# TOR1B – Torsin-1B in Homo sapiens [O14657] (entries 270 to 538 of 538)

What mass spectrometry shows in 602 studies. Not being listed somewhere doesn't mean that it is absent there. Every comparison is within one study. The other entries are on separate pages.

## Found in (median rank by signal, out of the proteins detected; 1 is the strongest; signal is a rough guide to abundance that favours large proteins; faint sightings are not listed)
* umbilical vein endothelial cells [rank 3500 of 5900 (3 studies, 2400 to 3600)]
* PEO1 cells [rank 3600 of 6300 (1 study)]
* K562 cells [rank 3800 of 6900 (14 studies, middle half 2900 to 4000)]
* HEK293T cells [rank 3600 of 6400 (17 studies, middle half 3100 to 4500)]
* acute myeloid leukemia cells [rank 3000 of 4300 (1 study)]
* GSC456 glioblastoma stem cells [rank 3800 of 7000 (1 study)]
* aortic endothelial cells [rank 4200 of 8600 (1 study)]
* SKM-1 cells [rank 3500 of 6000 (1 study)]
* T24 cells [rank 4000 of 7700 (2 studies, 3300 to 4700)]
* A2780 cells [rank 4000 of 7600 (2 studies, 3400 to 4600)]
* HFFF2 cells [rank 3700 of 6700 (1 study)]
* keratinocytes [rank 3100 of 4500 (2 studies, 2700 to 3400)]
* cancer cell lines [rank 3800 of 6900 (2 studies, 3100 to 4600)]
* SKOV3-IP1 cells [rank 3600 of 6300 (1 study)]
* Mast97 cells [rank 4300 of 8700 (1 study)]
* MFM223 and MDA-MB-231 cells [rank 3800 of 6900 (1 study)]
* liver [rank 3400 of 5400 (8 studies, middle half 3200 to 3700)]
* induced hepatocytes [rank 3500 of 5900 (1 study)]
* brain microvascular endothelial cells [rank 3400 of 5300 (3 studies, 3100 to 4000)]
* 1BR3-hTERT cells [rank 4000 of 7400 (1 study)]
* colon [rank 3200 of 4800 (3 studies, 2200 to 4000)]
* A673 cells [rank 3700 of 6300 (1 study)]
* cultured breast cell line [rank 3900 of 6900 (1 study)]
* Huh7 cells (Homo sapiens with SARS coronavirus) [rank 3700 of 6500 (1 study)]
* vertebra [rank 3500 of 5700 (1 study)]
* A549-ACE2 cells (Homo sapiens with Severe acute respiratory syndrome coronavirus 2) [rank 3500 of 5700 (3 studies, 3200 to 4000)]
* DLD-1 cells [rank 4500 of 9300 (2 studies, 4300 to 4700)]
* coronary artery endothelial cells [rank 3200 of 4800 (2 studies, 3200 to 3300)]
* U251 cells [rank 3800 of 6600 (2 studies, 2700 to 5000)]
* induced pluripotent stem cells [rank 4100 of 7700 (8 studies, middle half 3800 to 4800)]
* A549-ACE2 cells [rank 3500 of 5700 (3 studies, 3300 to 3900)]
* microglia [rank 4000 of 7200 (1 study)]
* SNU-C5 cells (Homo sapiens with Escherichia coli) [rank 4500 of 9100 (1 study)]
* gastric cancer cell lines [rank 4100 of 7500 (1 study)]
* THP-1 macrophages (Homo sapiens with Vaccinia virus) [rank 4000 of 7200 (1 study)]
* pancreatic islets [rank 3900 of 6900 (1 study)]
* KM12L4a cells [rank 3500 of 5600 (1 study)]
* KG-1 cells [rank 3700 of 6000 (1 study)]
* A375R cells [rank 3600 of 5600 (1 study)]
* Calu-3 cells [rank 4100 of 7400 (2 studies, 3100 to 5100)]
* MCF7 and T47D cells [rank 4100 of 7400 (1 study)]
* HCT-15 cells [rank 3700 of 5900 (2 studies, 3600 to 3700)]
* THP-1 macrophages [rank 3500 of 5500 (4 studies, 3200 to 4000)]
* A549-ACE2 cells (Homo sapiens with Severe acute respiratory syndrome-related coronavirus) [rank 3600 of 5700 (1 study)]
* MCF7 cells [rank 4100 of 7200 (11 studies, middle half 3700 to 4700)]
* COR-L24 cells [rank 4400 of 8500 (1 study)]
* synovial membrane [rank 4000 of 7000 (1 study)]
* ARPE-19 cells [rank 4300 of 8300 (1 study)]
* LGG275 astrocytoma cells [rank 3500 of 5300 (1 study)]
* hESC-derived organoids [rank 4000 of 7200 (1 study)]
* HCT116 cells [rank 4000 of 7100 (12 studies, middle half 3700 to 4400)]
* PSN1 cells [rank 4500 of 8900 (1 study)]
* HEK293 cells [rank 4100 of 7200 (20 studies, middle half 3600 to 4400)]
* kidney [rank 3800 of 6400 (1 study)]
* differentiated neural progenitor cells [rank 3700 of 5900 (1 study)]
* glioblastoma cells [rank 3800 of 6400 (3 studies, 2100 to 3900)]
* A375 cells [rank 3900 of 6500 (8 studies, middle half 2700 to 4100)]
* SNU-C5 cells [rank 4300 of 8000 (1 study)]
* SUM159PT cells [rank 3600 of 5600 (5 studies, 2900 to 4400)]
* H460 cells [rank 3900 of 6500 (1 study)]
* SU.86.86 cells [rank 4300 of 7900 (1 study)]
* MDA-MB-468 cells [rank 4400 of 8200 (2 studies, 3000 to 5800)]
* astrocytes (Homo sapiens with Severe acute respiratory syndrome coronavirus 2) [rank 3700 of 5600 (1 study)]
* Flp-In 293 cells [rank 4300 of 7700 (1 study)]
* MRC-5 cells (Homo sapiens with Simian adenovirus Y25 with Severe acute respiratory syndrome coronavirus 2) [rank 3800 of 5900 (1 study)]
* lung [rank 4600 of 8800 (3 studies, 3000 to 5200)]
* exocrine pancreas [rank 4100 of 6700 (1 study)]
* Hep3B2.1-7 cells [rank 4000 of 6600 (1 study)]
* mesangial cells [rank 4100 of 6800 (1 study)]
* anterior lens capsule [rank 3700 of 5500 (1 study)]
* H441 cells [rank 4400 of 7700 (2 studies, 4200 to 4500)]
* OVCAR-8 cells [rank 3900 of 6000 (1 study)]
* peripheral blood leukemia cells [rank 3700 of 5600 (3 studies, 3200 to 3800)]
* OCI-AML5 cells [rank 3800 of 5900 (1 study)]
* EOL-1 cells [rank 3800 of 5900 (1 study)]
* MM.1S cells [rank 4200 of 6900 (4 studies, 3200 to 4700)]
* HCCLM3 cells [rank 3800 of 5800 (1 study)]
* MRC-5 cells [rank 3900 of 5900 (1 study)]
* EBC-1 cells [rank 4200 of 7100 (1 study)]
* astrocytes (Homo sapiens with Human immunodeficiency virus 1 with Severe acute respiratory syndrome coronavirus 2) [rank 3800 of 5600 (1 study)]
* HMy2.C1R cells [rank 4500 of 7700 (1 study)]
* colon organoids [rank 4200 of 6800 (1 study)]
* hTERT RPE-1 cells [rank 4500 of 7800 (2 studies, 4200 to 4800)]
* ovarian tumor [rank 4500 of 7700 (2 studies, 4400 to 4500)]
* mobilized peripheral blood CD34+ cells [rank 4600 of 8300 (1 study)]
* SK-N-BE(2) cells [rank 4000 of 6000 (1 study)]
* proximal tubular epithelial cells [rank 4100 of 6400 (1 study)]
* KG-1a cells [rank 4000 of 6000 (1 study)]
* Ewing sarcoma xenograft tumors (Homo sapiens with Mus musculus) [rank 3800 of 5600 (1 study)]
* DKFZ-BT40 cells [rank 3900 of 5600 (1 study)]
* peripheral blood AML blasts [rank 3800 of 5500 (1 study)]
* metastatic pancreatic ductal adenocarcinoma tumor [rank 4300 of 7000 (1 study)]
* NCI-H2030 cells [rank 4600 of 7900 (1 study)]
* Jurkat cells [rank 4500 of 7500 (7 studies, 2500 to 5200)]
* U-937 cells [rank 4000 of 5800 (1 study)]
* lymphoma cell lines [rank 5000 of 9100 (1 study)]
* NCI-H929 cells [rank 4800 of 8500 (1 study)]
* UT-7 cells [rank 4000 of 5900 (1 study)]
* LM2 cells [rank 4500 of 7400 (1 study)]
* OCI-Ly1 cells [rank 4700 of 7900 (1 study)]
* SD-1 cells [rank 4000 of 5700 (1 study)]
* embryoid bodies [rank 5200 of 9500 (1 study)]
* mammary xenograft tumor (Homo sapiens with Mus musculus) [rank 4800 of 8100 (1 study)]
* LNCaP cells [rank 4800 of 7700 (2 studies, 4400 to 5100)]
* liver metastasis [rank 4600 of 7000 (1 study)]
* thoracic aorta [rank 4500 of 6800 (1 study)]
* JJN-3 cells [rank 5100 of 8400 (1 study)]
* induced neurons [rank 5200 of 8700 (2 studies, 3600 to 6700)]
* embryonic stem cells [rank 5300 of 9300 (2 studies, 4300 to 6400)]
* CD34+ hematopoietic stem/progenitor cells [rank 4700 of 7000 (1 study)]
* MAST109 cells [rank 5200 of 8700 (1 study)]
* head and neck squamous cell carcinoma tumor [rank 5400 of 9200 (1 study)]
* OPM-2 cells [rank 5100 of 8100 (1 study)]
* iPSC-derived astrocytes (Homo sapiens with JC polyomavirus) [rank 4900 of 7600 (1 study)]
* WM239A cells [rank 4800 of 7200 (1 study)]
* MEG-01 cells [rank 4900 of 7400 (1 study)]
* MD55A3 cells [rank 5100 of 7700 (1 study)]
* cerebral organoids [rank 5100 of 7800 (1 study)]
* KCNR cells [rank 5500 of 8700 (1 study)]
* SW1463 cells [rank 5500 of 8600 (1 study)]
* HAP1 cells [rank 5600 of 9000 (2 studies, 5400 to 5900)]
* HEK293 Flp-In cells [rank 5500 of 8400 (1 study)]
* NALM-6 cells [rank 5400 of 8100 (1 study)]
* LP-1 cells [rank 5500 of 8100 (1 study)]
* LS180 cells [rank 6400 of 11000 (1 study)]
* D283 Med cells [rank 6200 of 9600 (1 study)]
* Merkel cell carcinoma xenograft tumor (Homo sapiens with Mus musculus) [rank 6600 of 11000 (1 study)]

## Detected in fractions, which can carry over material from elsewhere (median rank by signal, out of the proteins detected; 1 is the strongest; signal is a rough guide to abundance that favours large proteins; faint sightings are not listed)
* HEK293 cells, culture medium [rank 320 of 1300 (1 study)]
* iPSC-derived astrocytes, culture medium [rank 540 of 3100 (1 study)]
* HEK293T cells, REEP5-positive ER membrane vesicles [rank 600 of 3700 (1 study)]
* WI-26 fibroblasts, culture medium [rank 460 of 2000 (1 study)]
* HBEC34-KT cells, culture medium [rank 810 of 5000 (1 study)]
* SW480 cells, culture medium [rank 730 of 3700 (2 studies, 540 to 920)]
* LS1034 cells, culture medium [rank 920 of 5700 (1 study)]
* MDA-MB-231 cells, culture medium [rank 670 of 3000 (1 study)]
* Caco-2 cells, culture medium [rank 640 of 2200 (1 study)]
* A549 cells, early endosomes (Homo sapiens with Influenza A virus) [rank 1200 of 7400 (1 study)]
* A549 cells, late endosomes (Homo sapiens with Influenza A virus) [rank 1400 of 7200 (1 study)]
* MDA-MB-231 cells, membranes [rank 1200 of 4300 (1 study)]
* glioblastoma cells, mitochondria-associated membranes [rank 1600 of 7500 (1 study)]
* neuroblastoma xenograft, plasma membrane [rank 1300 of 4500 (1 study)]
* foreskin fibroblasts, cytoplasm [rank 1500 of 5900 (1 study)]
* IMR-90 cells, soluble fraction [rank 2000 of 7100 (1 study)]

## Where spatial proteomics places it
* endoplasmic reticulum [MRC-5 cells, fibroblasts, HEK293 cells, THP-1 cells, iNeurons, CFBE41o- cells, A549 cells]

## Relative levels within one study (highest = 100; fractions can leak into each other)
* upper aerodigestive tract cancer cell lines 100, thyroid cancer cells 96, autonomic ganglia cancer cell lines 91, central nervous system cancer cell lines 87, down to haematopoietic and lymphoid cancer cell lines 33
* BT-549 cells 100, MCF7 cells 80, SK-BR-3 cells 80, HCC1954 cells 80, down to LCC2 cells 50
* T47D cells 100, BT-20 cells 60, MCF7 cells 48, MDA-MB-157 cells 47, down to CAL-51 cells 37
* BT-549 cells 100, MDA-MB-231 cells 71, SUM185PE cells 67, HCC1937 cells 59, down to MDA-MB-453 cells 48
* RKO cells 100, HT-29 cells 56, induced pluripotent stem cells 49
* foreskin fibroblasts 100, embryonic stem cells 61, embryoid bodies 57
* HL-60 cells 100, OCI-AML2 cells 81, ML-2 cells 80, MOLM-13 cells 74, down to ME-1 cells 12
* TALL-104 cells 100, CCRF-HSB-2 cells 95, NALM-6 cells 74, Kasumi-10 cells 71, down to NALL-1 cells 28
* iPSC-derived endothelial cells 100, HUVEC 93, induced pluripotent stem cells 28
* SK-N-AS cells 100, CAL-33 cells 64, Jurkat cells 30, HEK293T cells 24
* PH5CH hepatocytes 100, PLC/PRF/5 cells 99, HepG2 cells 77, HLF cells 77, down to SNU-387 cells 32
* NCI-H1975 cells 100, SK-MEL-147 cells 90, MCF7 cells 75, K562 cells 74, down to NCI-H2030 cells 34
* PANC-1 cells 100, MIA PaCa-2 cells 85, HPAC cells 72, AsPC-1 cells 72, down to SW1990 cells 8
* PH5CM-LTb1 cells 100, PLC/PRF/5 cells 93, PH5CH cells 93, PH5CH-LTm cells 91, down to SNU-387 cells 30
* GIN28 cells membranes 100, GIN8 cells membranes 55, GIN31 cells membranes 49, astrocytes membranes 32
* NOMO-1 cells 100, K562 cells 99, MOLM-16 cells 39
* fractions of HEK293T cells: REEP5-positive ER membrane vesicles 100, microsomes 14, whole 8

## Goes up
* human A375 melanoma cells; CR-1-31-B (10 nM, 36 h) vs DMSO: 1.7-fold (n=4)
* human A549-ACE2 cells; DZNep vs vehicle, SARS-CoV infected: 1.6-fold (n=4)
* adrenal gland tissue from children; adrenocortical tumour vs normal adrenal tissue: 1.6-fold (n=32)
* human acute myeloid leukaemia cells; TGS1 knockdown vs control shRNA: 2-fold (n=3)
* human ASC/TERT1 adipose-derived mesenchymal stem cells carrying an empty vector; osteogenic induction for 14 days vs growth medium (day 0), mock control cells: 2-fold (n=3)
* high-abundance-protein-depleted serum from adult humans; COVID-19 patients vs healthy controls: 1.7-fold (n=7)
* surgically resected breast tissue from patients with triple-negative breast cancer; triple-negative breast tumor vs matched adjacent non-tumor tissue: 1.9-fold (n=9)
* primary normal human bronchial epithelial cells (NHBE) grown in culture; DZNep vs vehicle, mock-infected: 1.8-fold (n=6)
* primary normal human bronchial epithelial cells (NHBE) grown in culture; SARS-CoV infection vs mock, both vehicle-treated: 1.5-fold (n=6)
* human Calu-3 lung adenocarcinoma cells; alpha variant SARS-CoV-2 (7 days) vs not infected: 1.3-fold (n=3)
* human CHLA-25 Ewing sarcoma cells with doxycycline-inducible EWSR1-ERG shRNA; doxycycline-induced EWSR1-ERG knockdown vs untreated: 1.6-fold (n=3)
* cultured human cells (FamC set); Torin plus ATR inhibitor vs Torin alone: 1.4-fold (n=4)
* cultured human cells; STM METTL3 inhibitor vs DMSO: 1.3-fold (n=4)
* human GSC456 glioblastoma stem cells; YRDC knockdown vs control knockdown, both in high threonine medium: 1.4-fold (n=4)
* human HCCLM3 hepatocellular carcinoma cells; TGFB1 (10 ng/mL, 48 h) vs untreated: 1.7-fold (n=3)
* human HEK293 cells grown on galactose medium; HA-tagged Orf9b expression vs mock, in TOM70 knockdown cells: quantified only in KD Orf9b (n=4)
* human HEK293 cells; ATP5F1B knockout vs wild type: 1.6-fold (n=3)
* 3D spheroids of primary human hepatocytes; serum-free substitute vs fetal bovine serum at seeding, 3 weeks culture: 1.7-fold (n=4)
* human HFF-1 foreskin fibroblasts; HCMV infection (72 h) vs mock, in wild-type cells: 2.1-fold (n=4)
* human HFF-1 foreskin fibroblasts; HCMV infection (48 h) vs mock, in ZAP knockout cells: 1.8-fold (n=4)
* human HFF-1 foreskin fibroblasts; HCMV infection (72 h) vs mock, in ZAP knockout cells: 1.9-fold (n=4)
* human HL-60 acute myeloid leukemia cells; venetoclax-azacitidine resistant subline vs parental: 1.6-fold (n=4)
* human HL-60 clone 15 cells; sodium butyrate (0.5 mM, 5 days) vs undifferentiated: 1.8-fold (n=4)
* NP-40-insoluble fraction of human IMR90 lung fibroblasts; replicative senescent vs proliferative: 1.6-fold (n=4)
* NP-40-insoluble fraction of human IMR90 lung fibroblasts; replicative senescent vs proliferative, both ATP-supplemented: 1.7-fold (n=4)
* decellularized extracellular matrix deposited by iPSC-derived cardiac fibroblasts; pro-fibrotic conditions (no bFGF, higher seeding density) vs control (bFGF): 1.9-fold (n=3)
* human iPSC-derived endothelial cells vs human induced pluripotent stem cells; iPSC-derived endothelial cells (day 21) vs undifferentiated iPSCs: 3.6-fold (n=3)
* human induced pluripotent stem cells differentiated into keratinocytes in culture; day 17 of differentiation vs day 0: 2-fold (n=5)
* human iPSC-derived macrophages (KOLF2 line) differentiated in culture; LPS (24 h) vs unstimulated: 2-fold (n=3)
* human Ff-I01 iPSCs differentiated into hepatocyte-like cells in 2D culture; day 4 of differentiation vs day 0 iPSCs: 2.4-fold (n=2)
* human Ff-I01 iPSCs differentiated into hepatocyte-like cells in 2D culture; day 7 of differentiation vs day 0 iPSCs: 2.5-fold (n=3)
* human Ff-I01 iPSCs differentiated into hepatocyte-like cells in 2D culture; day 9 of differentiation vs day 0 iPSCs: 1.9-fold (n=3)
* human Ff-I01 iPSCs differentiated into hepatocyte-like cells in 2D culture; day 11 of differentiation vs day 0 iPSCs: 1.4-fold (n=3); this study has 3 more such comparisons
* human K562 chronic myeloid leukemia cells and their imatinib-resistant derivative ImR; imatinib-resistant ImR vs parental K562, both drug-free: 1.4-fold (n=4)
* human MDA-MB-231 breast cancer cells; palbociclib (7 days) vs DMSO, in serum-containing medium: 1.8-fold (n=2)
* human MDA-MB-231 breast cancer cells; palbociclib (7 days) vs DMSO, serum-free medium for the last 24 h: 1.8-fold (n=3)
* in vitro polarized macrophages derived from blood monocytes of healthy donors; M1 polarization (LPS + IFN-gamma) vs M2 polarization (IL-4 + IL-13): 5-fold (n=3)
* pancreatic cells differentiated in vitro from human embryonic stem cell line HUES8; day 59 duct-like organoids vs day 13 pancreatic progenitors: 1.3-fold (n=3)
* conditioned medium of placenta-derived mesenchymal stromal cells from human donors; IL-1β priming vs unprimed: 1.7-fold (n=3)
* laser-microdissected cells from formalin-fixed prostate tissue of a patient with signet ring cell carcinoma; signet ring carcinoma cells vs non-cancerous epithelial cells: 2.2-fold (n=3)
* human ReNcell neural stem cells differentiated into neurons; day 8 vs day 0 of neuronal induction, 3D culture: 1.6-fold (n=2)
* human ReNcell neural stem cells differentiated into neurons; day 18 vs day 0 of neuronal induction, 3D culture: 1.7-fold (n=2)
* human SH-SY5Y neuroblastoma cells; retinoic acid then retinoic acid plus TPA in 10% FBS for 6 days vs undifferentiated: 1.5-fold (n=3)
* human SH-SY5Y neuroblastoma cells; retinoic acid then retinoic acid plus TPA in 3% FBS for 6 days vs undifferentiated: 1.5-fold (n=3)
* human SH-SY5Y neuroblastoma cells; differentiation for 10 days vs undifferentiated, wild type: 1.5-fold (n=3)
* human SUM159 breast cancer cells; MZ1-resistant vs parental: 2.2-fold (n=4)
* human THP-1 monocytic cells; interferon alpha (10 ng/mL, 16 h) vs untreated: 1.4-fold (n=3)
* PMA-differentiated human THP-1 cells expressing dCas9-KRAB (CRISPRi); LPS (100 ng/ml, 8 h) vs unstimulated: 2.1-fold (n=6)
* human THP-1 monocytic cells; 40 nM bis-HTE-dd-cGAMP for 18 h vs untreated: 2.7-fold (n=4)
* PMA-differentiated human THP-1 macrophages; heat-inactivated MVA (12 h) vs mock-infected (12 h): 1.8-fold (n=2)
* human U1 promonocytic cells latently infected with HIV-1; prostratin vs untreated: 1.3-fold (n=3)
* human U251 glioblastoma cells under continuous temozolomide treatment; temozolomide for 6 days vs untreated: 1.6-fold (n=5)
* primary human umbilical vein endothelial cells (HUVEC); 1 mM glyoxal (48 h) vs untreated: 2.2-fold (n=4)
* human UM-Chor1 chordoma cells expressing Cas9; TBXT-inhibiting DARPin D4 vs control DARPin E3_5, both with non-targeting sgRNA: 2.2-fold (n=3)
* human UM-Chor1 chordoma cells expressing Cas9; TBXT-inhibiting DARPin D4 vs control DARPin E3_5, both with IGFBP3 knockout: 1.7-fold (n=3)
* tissue-engineered human veins; reconditioning with whole blood vs decellularized: 1.6-fold (n=15)
* secreted proteins in culture medium of human WI-26 fibroblasts; GRASP55 knockout vs wild type: 1.9-fold (n=4)

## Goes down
* human 22Rv1 prostate cancer cells; PeS-9 (4 µM, 48 h) vs DMSO vehicle: 2.7-fold (n=3)
* human A1847 ovarian cancer cells; dBET6-resistant vs parental: 3.2-fold (n=4)
* human BxPC-3 pancreatic ductal adenocarcinoma cells; RS-35d (20 µM, 24 h) vs DMSO vehicle: quantified only in Control (n=3)
* human C3A hepatocellular carcinoma cells; 3D culture vs 2D culture: 1.8-fold (n=3)
* 10-week cortical organoids differentiated from human induced pluripotent stem cells vs human induced pluripotent stem cells (UCLiOO017-A-1 line); cortical organoids (IDMA medium) vs undifferentiated iPSCs: 1.6-fold (n=3)
* cultured human cells (FamC set); Torin vs DMSO: 1.5-fold (n=4)
* conditioned medium of human DiFi colorectal cancer cells; 3D bioreactor vs 2D plate culture, exomeres: quantified only in Exomere 2D (n=3)
* conditioned medium of human DiFi colorectal cancer cells; 3D bioreactor vs 2D plate culture, supermeres: quantified only in Supermere 2D (n=3)
* human HT-1080 cells; PSTK knockout vs wild type: 1.8-fold (n=5)
* human HT-1080 cells; PSTK knockout vs wild type, both treated with BSO: 1.9-fold (n=5)
* human HT-29 colorectal adenocarcinoma cells; 25 µM mitragynine (24 h) vs DMSO vehicle: 1.7-fold (n=5)
* human Huh7.5 hepatoma cells transduced with lentivirus; dengue virus 2 infection vs mock, in empty-vector control cells: 3.8-fold (n=5)
* H9 human embryonic stem cells differentiating into induced neurons by NGN2 induction; day 4 vs day 0 of neuronal differentiation: 1.4-fold (n=2)
* H9 human embryonic stem cells differentiating into induced neurons by NGN2 induction; day 6 vs day 0 of neuronal differentiation: 1.4-fold (n=2)
* H9 human embryonic stem cells differentiating into induced neurons by NGN2 induction; day 10 vs day 0 of neuronal differentiation: 1.5-fold (n=2)
* H9 human embryonic stem cells differentiating into induced neurons by NGN2 induction; day 12 vs day 0 of neuronal differentiation: 1.6-fold (n=2)
* human induced pluripotent stem cells 201B7 vs human dermal fibroblasts HDF1388 in culture; iPSC 201B7 vs parental dermal fibroblasts: 4.1-fold (n=3)
* human KOLF2.1J iPSCs differentiated into neurons in culture; day 10 of neuronal differentiation vs undifferentiated iPSCs: 1.6-fold (n=5)
* human KOLF2.1J iPSCs differentiated into neurons in culture; day 14 of neuronal differentiation vs undifferentiated iPSCs: 1.9-fold (n=5)
* human KOLF2.1J iPSCs differentiated into neurons in culture; day 21 of neuronal differentiation vs undifferentiated iPSCs: 2.2-fold (n=5)
* human LN-229 glioblastoma cells stably expressing shRNA; HOTAIRM1 shRNA knockdown vs non-target shRNA: 1.9-fold (n=4)
* human LNCaP prostate cancer cells vs human RWPE-1 benign prostate epithelial cells; LNCaP prostate cancer cells vs benign RWPE-1 cells, both in MEM: 1.6-fold (n=3)
* human MDA-MB-231 triple-negative breast cancer cells; cisplatin-resistant vs cisplatin-sensitive: 1.6-fold (n=3)
* primary human monocyte-derived macrophages differentiated in vitro from blood CD14+ monocytes; M2a (M-CSF, then IL-4 and IL-13) vs M1 (GM-CSF, then LPS and IFN-γ): 10-fold (n=4)
* primary human monocyte-derived macrophages differentiated in vitro from blood CD14+ monocytes; M2c (M-CSF, then IL-10) vs M1 (GM-CSF, then LPS and IFN-γ): 12-fold (n=4)
* monocyte-derived myeloid cells from healthy human blood donors; CAF-induced MDSC vs immature dendritic cells: 5.9-fold (n=3)
* human NCI-H2030 lung cancer cells; CDS2 knockout vs control sgRNA: 1.6-fold (n=4)
* human PC3 prostate cancer cells vs human RWPE-1 benign prostate epithelial cells; PC3 prostate cancer cells vs benign RWPE-1 cells, both in MEM: 1.7-fold (n=3)
* human RD-ES Ewing sarcoma cells with doxycycline-inducible EWSR1-FLI1 shRNA; doxycycline-induced EWSR1-FLI1 knockdown vs untreated: 2.2-fold (n=3)
* human RWPE-1 benign prostate epithelial cells; KSFM vs MEM culture medium in RWPE-1 cells: 1.8-fold (n=3)
* in vitro differentiated human SGBS adipocytes; rosiglitazone vs DMSO (8 days): 1.6-fold (n=3)
* human SH-SY5Y neuroblastoma cells; retinoic acid (7 days) vs vehicle: quantified only in vehicle 7 d (n=3)
* human U2OS osteosarcoma cells; Nutlin-3a (24 h) vs DMSO, in RFX7 knock-out cells: 1.5-fold (n=10)

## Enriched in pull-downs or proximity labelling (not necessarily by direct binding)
* anti-HA pull-downs from human A549 cells expressing HA-tagged viral proteins; HA-SARS-CoV ORF8 pull-down vs control pull-down: quantified only in SARS ORF8 (n=4)
* neutravidin pull-downs of clicked probe-labeled proteins from human epithelial cancer cells; x-alk-TA probe with UV vs without UV: quantified only in x-alk-TA UV (n=4)
* streptavidin pull-downs from human HEK293T (Flp-In T-REx 293) cells with tetracycline-induced expression of the biotin ligase BirA*, grown with biotin; PSMA4-BirA* pull-down vs BirA* alone: 5.1-fold (n=4)
* streptavidin pull-downs of biotinylated proteins from human HEK293T cells transiently expressing APEX2 fusion proteins; GPER1-APEX2 proximity labelling vs APEX2-NES control: 25-fold (n=3)
* streptavidin pull-downs of biotinylated proteins from human HEK293T cells transiently expressing APEX2 fusion proteins; GPER1-APEX2 with estradiol vs APEX2-NES control: 33-fold (n=3)
* human HEK293T cells expressing EMC3-mScarlet epitope-tag constructs; ER-tag anti-HA IP vs control-tag IP: quantified only in ER IP (n=3)
* streptavidin pull-downs from human cells with doxycycline-induced NRAS Q61R expression after 14 days of senescence induction; 673A-Ald probe pull-down vs DMSO no-probe control: quantified only in 673A-Ald probe (n=4)
* biotin-azide Neutravidin pull-downs of photo-crosslinked probe-labelled proteins from human SJSA-1 cells; OB-b3 probe (1 µM) vs null probe (20 µM): quantified only in OB-b3 probe (n=4)

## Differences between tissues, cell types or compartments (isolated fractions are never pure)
* archival FFPE triple-negative breast cancer tissue, laser-microdissected cellular neighborhoods; immune-enriched vs tumor-enriched cellular neighborhood: 2.1-fold higher (n=4)
* Homo sapiens CD4+ T cells; membrane/organelle fraction vs cytosol, resting cells: 3.5-fold higher (n=3)
* Homo sapiens; foreskin fibroblasts vs H9 embryonic stem cells: 1.6-fold higher (n=3)
* Homo sapiens foreskin fibroblasts; nuclear vs cytoplasmic fraction, mock-infected: 2.7-fold lower (n=3)
* human HEK293T cells expressing cleavable epitope-tagged REEP5; microsomes vs cell lysate: 1.8-fold higher (n=3)
* Homo sapiens; HLE cells vs PH5CH hepatocytes: 1.8-fold lower (n=3)
* Homo sapiens; HUVECs vs iPSCs: 3.3-fold higher (n=3)
* Homo sapiens; liver sinusoidal endothelial cells vs hepatocytes: 3.3-fold lower (n=3)
* Homo sapiens; RKO cells vs iPSCs: 2-fold higher (n=3)
* Homo sapiens; SCC-25 cells vs HSC-6 cells: 3.8-fold higher (n=3)